MYC and Cyclin T1 modified mRNA versus mock transfection in human stem cell-derived cardiomyocytes at 18 hours

Human pluripotent stem cell-derived cardiomyocytes were transfected with a modified mRNA encoding both MYC and Cyclin T1, or taken through the same transfection without mRNA, and harvested 18 hours later. MYC is a transcription factor that drives cell growth, ribosome production and proliferation. Cyclin T1 pairs with CDK9 to form P-TEFb, which releases paused RNA polymerase II into productive elongation. The study tests whether brief, transient expression of the two can push cardiomyocytes back toward division.

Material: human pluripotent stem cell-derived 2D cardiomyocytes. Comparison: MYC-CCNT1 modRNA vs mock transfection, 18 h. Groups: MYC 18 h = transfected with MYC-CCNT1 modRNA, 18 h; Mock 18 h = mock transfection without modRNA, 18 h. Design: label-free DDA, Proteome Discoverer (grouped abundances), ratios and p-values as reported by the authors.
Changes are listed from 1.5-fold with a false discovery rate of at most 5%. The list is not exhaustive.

Of 3182 proteins tested, 1 was higher and 1 lower in “MYC 18 h” than in “Mock 18 h”.

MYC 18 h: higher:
Symbol,Name,Factor
MYBBP1A,Myb-binding protein 1A,2.1×

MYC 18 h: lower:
Symbol,Name,Factor
ANKRD1,Ankyrin repeat domain-containing protein 1,1.7×

Very little differs between the two groups at this point. MYBBP1A, a nucleolar protein involved in ribosome biogenesis, is higher after MYC and Cyclin T1 expression. The stress-responsive cardiac ankyrin repeat protein ANKRD1 is lower.